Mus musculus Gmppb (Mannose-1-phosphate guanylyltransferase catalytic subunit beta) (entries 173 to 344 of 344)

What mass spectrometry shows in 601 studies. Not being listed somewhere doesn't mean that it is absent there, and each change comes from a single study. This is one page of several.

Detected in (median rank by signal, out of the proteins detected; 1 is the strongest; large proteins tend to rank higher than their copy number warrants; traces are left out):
embryo | rank 2200 of 5400 (2 studies, 2000 to 2400)
neural stem cells | rank 2400 of 6500 (2 studies, 2400 to 2500)
striatum | rank 2300 of 5700 (7 studies, 1100 to 3100)
anterior presomitic mesoderm | rank 2600 of 7500 (1 study)
muscle stem cells | rank 2300 of 5900 (2 studies, 2100 to 2500)
hypothalamus | rank 2400 of 6300 (5 studies, 1500 to 2900)
hippocampus | rank 2100 of 4800 (32 studies, middle half 1800 to 2400)
bone marrow-derived dendritic cells (Mus musculus with Murine coronavirus) | rank 1500 of 2600 (1 study)
activated CD4+ T cells | rank 2100 of 4600 (2 studies, 1900 to 2200)
liver-recruited macrophages | rank 2100 of 4600 (1 study)
cortex | rank 2000 of 4200 (3 studies, 1700 to 4000)
epididymal white adipose tissue | rank 2300 of 5500 (4 studies, 260 to 2900)
blood myeloid cells | rank 2400 of 6000 (1 study)
neural progenitor cells | rank 2100 of 4600 (2 studies, 1300 to 2900)
colon epithelial cells | rank 2100 of 4700 (5 studies, 1200 to 3100)
RAW264.7 cells (Mus musculus with Streptococcus suis) | rank 1700 of 2800 (1 study)
brain | rank 2400 of 5700 (36 studies, middle half 1900 to 2800)
embryonic stem cells | rank 2300 of 5200 (21 studies, middle half 2000 to 2600)
forearm bone | rank 2500 of 6400 (1 study)
muscle | rank 1900 of 3500 (1 study)
Hoxb8-derived neutrophils | rank 2000 of 3900 (1 study)
J774A.1 cells | rank 2500 of 5900 (1 study)
primary neurons | rank 3100 of 9200 (1 study)
left ventricle | rank 2200 of 4800 (5 studies, 1500 to 2900)
testis | rank 2600 of 6200 (6 studies, 1900 to 4300)
right ventricle | rank 2300 of 4900 (3 studies, 2200 to 2900)
back skin | rank 2000 of 3600 (1 study)
heart | rank 2200 of 4400 (18 studies, middle half 1900 to 2400)
soleus muscle | rank 2300 of 4800 (5 studies, 1500 to 2900)
heart left ventricle | rank 2300 of 5000 (3 studies, 2100 to 2700)
gastruloids | rank 2300 of 5000 (1 study)
blood basophils | rank 2000 of 3700 (1 study)
dorsal root ganglion | rank 3100 of 8800 (2 studies, 2600 to 3600)
granulosa cells | rank 1900 of 3200 (1 study)
ovary | rank 2800 of 6900 (2 studies, 2700 to 2800)
macrophages | rank 2500 of 5500 (2 studies, 1800 to 3200)
fibroblasts | rank 2700 of 6400 (2 studies, 2100 to 3200)
retina | rank 2500 of 5400 (6 studies, 1700 to 4000)
quadriceps muscle | rank 2300 of 4700 (2 studies, 1500 to 3200)
Hoxb8 progenitor cells | rank 2300 of 4800 (1 study)
osteoclasts | rank 2000 of 3400 (1 study)
spinal cord | rank 2000 of 3400 (4 studies, 1700 to 2800)
T cells | rank 2800 of 6800 (2 studies, 2000 to 3600)
skeletal muscle | rank 2100 of 3800 (7 studies, 1200 to 2600)
preMegE bone marrow progenitors | rank 2300 of 4200 (1 study)
preCFU-E bone marrow progenitors | rank 2300 of 4400 (1 study)
corpus callosum | rank 2500 of 5100 (2 studies, 2100 to 2900)
lymph node fibroblastic reticular cells | rank 1800 of 2800 (1 study)
NIH-3T3 cells | rank 2700 of 5800 (4 studies, 2000 to 3400)
gastrocnemius muscle | rank 2300 of 4100 (3 studies, 1800 to 2800)
cultured hippocampal neurons | rank 2400 of 4400 (1 study)
cortico-hippocampal neurons | rank 2200 of 3800 (1 study)
head | rank 2700 of 5800 (1 study)
mIMCD-3 cells | rank 2500 of 5100 (2 studies, 2100 to 2900)
hepatocytes | rank 2500 of 4900 (4 studies, 820 to 4100)
full-grown oocytes | rank 2100 of 3400 (1 study)
olfactory bulb | rank 2200 of 3600 (3 studies, 1500 to 2800)
peritoneal mast cells | rank 2500 of 4700 (1 study)
neocortex | rank 2600 of 5100 (1 study)
cortical neurons | rank 2700 of 5500 (7 studies, 1800 to 4400)
inhibitory forebrain neurons | rank 2300 of 3800 (1 study)
liver sinusoidal endothelial cells | rank 3000 of 6500 (1 study)
cardiomyocytes | rank 2800 of 5800 (2 studies, 2200 to 3400)
pelvis | rank 2900 of 6100 (1 study)
retinal progenitor cells | rank 2600 of 4700 (1 study)
thalamus | rank 3500 of 8800 (1 study)
cortical astrocytes | rank 3000 of 6500 (1 study)
LM3 cells | rank 2900 of 5800 (1 study)
glomerular endothelial cells | rank 2400 of 4000 (1 study)
prefrontal cortex | rank 2900 of 5600 (4 studies, 2600 to 3100)
N9 microglia | rank 3100 of 6300 (1 study)
circle of Willis | rank 2500 of 4000 (1 study)
CLU177 cells | rank 2600 of 4100 (1 study)
peritoneal exudate cells | rank 2800 of 4700 (1 study)
fetal liver HSPCs | rank 2500 of 3800 (1 study)
MEF cells | rank 2900 of 5100 (1 study)
bone marrow pro/pre-B cells | rank 2600 of 4200 (1 study)
kidney medullary cells | rank 2700 of 4200 (1 study)
neural retina | rank 3300 of 6200 (2 studies, 2600 to 3900)
femur | rank 3300 of 6200 (1 study)
spinal cord neural stem cells | rank 3000 of 5400 (1 study)
hematopoietic progenitor cells | rank 3400 of 6600 (1 study)
LLC cells | rank 3200 of 5500 (1 study)
diaphragm | rank 3400 of 6100 (1 study)
NSC-34 cells | rank 3600 of 6300 (1 study)
cortical neurons (Mus musculus with West Nile virus) | rank 3300 of 4800 (1 study)
B16-F10 cells | rank 4300 of 7400 (1 study)
pancreatic cancer cells | rank 4300 of 7100 (1 study)
mini-oocytes | rank 3900 of 6000 (1 study)
lymph node T cells | rank 4300 of 7000 (1 study)
kidney tubules | rank 4300 of 6600 (1 study)
forebrain | rank 5000 of 7600 (1 study)
ML-1 cells | rank 4800 of 7000 (1 study)
hepatoma cells | rank 5900 of 8600 (1 study)

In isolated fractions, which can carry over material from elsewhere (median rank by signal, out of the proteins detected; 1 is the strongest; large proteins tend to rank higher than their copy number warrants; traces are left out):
MIN6 cells, culture medium | rank 150 of 1100 (1 study)
small intestine, extracellular vesicles | rank 250 of 900 (1 study)
embryonic fibroblasts, cytoplasm | rank 460 of 2000 (1 study)
bone marrow neutrophils, neutrophil extracellular traps (Mus musculus with SFTS virus) | rank 690 of 4200 (1 study)
bone marrow, cytoplasm | rank 940 of 7300 (1 study)
bone marrow neutrophils, neutrophil extracellular traps | rank 800 of 4600 (1 study)
liver, cytoplasm | rank 1200 of 6600 (1 study)
cortical neuron neurites, neurites | rank 1200 of 4500 (1 study)
gastrocnemius muscle, soluble fraction | rank 1200 of 4300 (1 study)
heart left ventricle, soluble fraction | rank 1400 of 5500 (1 study)
hippocampus, cytosol | rank 1800 of 7800 (1 study)
C2C12 cells, cytoplasm | rank 1700 of 6900 (1 study)
cerebral cortex, cytosol | rank 2000 of 8200 (1 study)
cortical neuron soma, soma | rank 1700 of 5800 (1 study)
gonadal white adipocytes, culture medium | rank 1900 of 6900 (1 study)
brain microvessels, microvascular fragments | rank 2400 of 9100 (1 study)
cerebral cortex, synaptoneurosomes | rank 2600 of 8600 (1 study)

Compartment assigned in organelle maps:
cytosol | E14TG2a cells
cytoplasm | liver

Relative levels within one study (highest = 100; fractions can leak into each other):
right atrium 100, left atrium 87, right ventricle 41, left ventricle 40
liver 100, kidney 58, brain 56
large intestine 100, stomach 65, liver 55, lung 53, down to kidney 38
fractions of neural stem cells: cytosol 100, whole 50, nucleus 7
fractions of 4T1 cells: large extracellular vesicles 100, small extracellular vesicles 99, 2800 g pellet 73, blebbisomes 54, down to motile vesicles 27

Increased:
brain of C57BL/6J mice | 4 weeks vs 1 week of age | 1.6x (n=9)
primary CD4+ T cells from mice transduced with a Foxk1 vector vs primary CD4+ T cells from mice transduced with an empty vector | FOXK1 overexpression vs empty vector, both activated with CD3/CD28 for 48 h | 1.5x (n=4)
anti-CD3-activated CD8 T cells from spleens of OT-I/Cas9 mice, expanded in culture | Tmed10 knockout vs non-targeting control sgRNA | 1.6x (n=6)
cerebellum of adult mice | insulin glargine vs vehicle, in Atm knockout | 1.8x (n=3)
mouse EPP2 pancreatic cancer cells with doxycycline-induced Cas9 | Ctu1 knockout vs control, both with 50 nM rapamycin | 1.5x (n=5)
immortalized bone-marrow-derived macrophages from mice | Pam3CSK4 (100 ng/mL, 6 h) vs untreated | 1.5x (n=3)
mini-gut organoids grown from mouse Lgr5+ intestinal stem cells in Matrigel | differentiated enterocyte-like state (Wnt inhibition with IWP-2) vs crypt-like state (Wnt stimulation with CHIR99021) | 2.1x (n=3)
mini-gut organoids grown in Matrigel from mouse Lgr5+ intestinal stem cells | differentiated (Wnt inhibition, IWP-2) vs crypt-like (Wnt stimulation, CHIR99021) | 2.2x (n=3)
liver of C57BL/6J mice | 4 weeks vs 1 week of age | 1.6x (n=10)
mouse macrophages in culture | Neisseria OMVs (50 µg/mL, 24 h) vs PBS | 1.7x (n=3)
macrophages differentiated in culture from mouse Hoxb8 progenitors with M-CSF | LPS (100 ng/ml, 24 h) vs untrained | 1.6x (n=4)
macrophages differentiated in culture from mouse Hoxb8 progenitors with M-CSF | poly(I:C) (10 µg/ml, 24 h) vs untrained | 1.7x (n=4)
cultured primary mouse mast cells | IL-4 and IL-33 vs untreated | 1.6x (n=4)
cultured primary mouse mast cells | IgE, IL-4 and IL-33 vs untreated | 2.4x (n=4)
SILAC heavy-labelled mouse MIN6 insulinoma cells | lean-mouse adipocyte EVs (ultracentrifugation) vs vehicle | 1.6x (n=4)
SILAC heavy-labelled mouse MIN6 insulinoma cells | obese-mouse adipocyte EVs (ultracentrifugation) vs vehicle | 1.5x (n=4)
islets of Langerhans from young adult mice | beta-cell Atg7 knockout vs littermate control | 1.5x (n=3)
primary hepatocytes isolated from liver of adult male C57BL/6NTac mice and 2D-cultured vs liver of adult male C57BL/6NTac mice | 24 h 2D culture of primary hepatocytes vs whole liver | 2.4x (n=8)
phagosomes isolated from RAW264.7 mouse macrophages | IFN-γ activation vs resting | quantified only in IFN-γ (n=3)
back skin of adult mice | imiquimod with vehicle gel vs vehicle gel only | 1.6x (n=6)
spleen of C57BL/6J mice | 4 weeks vs 1 week of age | 1.6x (n=10)
subcutaneous white adipose tissue of adult male C57BL/6 mice | high-fat diet in low responders vs control diet | 1.5x (n=5)

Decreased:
splenic CD23+ B cells from mice, purified and stimulated in vitro | TLR9 ligand added vs none, in wild-type B cells stimulated with anti-IgM and anti-CD40 | 1.4x (n=4)
EpCAM+ colonic epithelial cells sorted from distal colon of C57BL/6 mice | wild-type C. rodentium-attached cells (6 dpi) vs uninfected | 1.7x (n=3)
EpCAM+ colonic epithelial cells sorted from distal colon of C57BL/6 mice | CRM12 C. rodentium-attached cells (6 dpi) vs uninfected | 1.7x (n=3)
mouse embryonic fibroblasts and early iPSC colonies during reprogramming with Yamanaka factors | CYLD-deficient vs wild-type, day 3 of reprogramming | 2.4x (n=3)
mouse embryonic fibroblasts and early iPSC colonies during reprogramming with Yamanaka factors | CYLD-deficient vs wild-type, day 4 of reprogramming | 3.1x (n=3)
immortalized mouse embryonic fibroblasts | Lonp1 siRNA knockdown vs non-targeting siRNA, both in Clpp knockout cells | 1.8x (n=3)
liver of Ldlr-deficient mice | high-fat diet vs regular chow diet, 6 months | 2.2x (n=6)
liver of mice | long-acting glucagon analogue vs vehicle, chow diet | 1.6x (n=4)
mouse embryonic fibroblast (MEF) cells | osmotic stress (sucrose 450 mosm/L, 24 h) vs control medium, both mock transfected | 1.6x (n=5)
mouse embryonic fibroblast (MEF) cells | osmotic stress (sucrose 450 mosm/L, 24 h) vs control medium, both Bpgm knockdown | 2.2x (n=5)
NIH3T3 mouse fibroblast stable clones expressing human Erk1 | Erk1 R84H vs wild-type Erk1, day 1 | 1.8x (n=3)
NIH3T3 mouse fibroblast stable clones expressing human Erk1 | Erk1 R84S vs wild-type Erk1, day 3 | 1.5x (n=3)
sorted male germ cells from mouse testis | zygotene vs leptotene spermatocytes | 1.6x (n=3)

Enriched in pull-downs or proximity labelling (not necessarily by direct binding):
streptavidin pull-downs of biotin-tetrazine clicked proteins from mouse DC2.4 dendritic cells | 10 µM sterculic acid vs vehicle, no LPS | 3x (n=3)
streptavidin pull-downs of biotin-tetrazine clicked proteins from mouse DC2.4 dendritic cells | 10 µM sterculic acid vs vehicle, both after 100 ng/mL LPS for 24 h | 3.7x (n=3)

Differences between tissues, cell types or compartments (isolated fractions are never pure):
extracellular vesicles from mouse 4T1 breast cancer cells | MoVes vs small EVs | 3.2x lower (n=3)
extracellular vesicles from mouse 4T1 breast cancer cells | MoVes vs large EVs | 4.2x lower (n=3)
Mus musculus | brain capillary fraction vs whole brain lysate | 2.6x lower (n=4)
Mus musculus | secretory progenitors and deep crypt secretory cells vs stem cells | 4.1x higher (n=3)
Mus musculus | cTECs vs mTECs | 1.4x lower (n=3)
Mus musculus nuclear extract | kidney vs liver, ZT7 | 1.8x lower (n=3)
heart tissue of mice | left atrium vs left ventricle | 2.1x higher (n=3)
Mus musculus | liver vs brain | 1.8x higher (n=2)
Mus musculus nuclear extract | lung vs liver, ZT7 | 1.8x higher (n=3)
mouse neural stem cells | nucleus vs whole cell input | 7.1x lower (n=4)
mouse neural stem cells | nucleus vs cytosol | 14x lower (n=4)
heart tissue of mice | right atrium vs right ventricle | 2.4x higher (n=3)
Mus musculus | epithelial cell-enriched fraction vs whole jejunum tissue | 1.6x lower (n=9)
Mus musculus T-cell blasts | TIS vs parental cell lysate | 3.2x lower (n=3)
Mus musculus T-cell blasts | exosomes vs parental cell lysate | 8.8x lower (n=3)
Mus musculus T-cell blasts | TIS vs parental cell lysate | 17x lower (n=3)
Mus musculus | thymus vs spleen | 1.7x lower (n=3)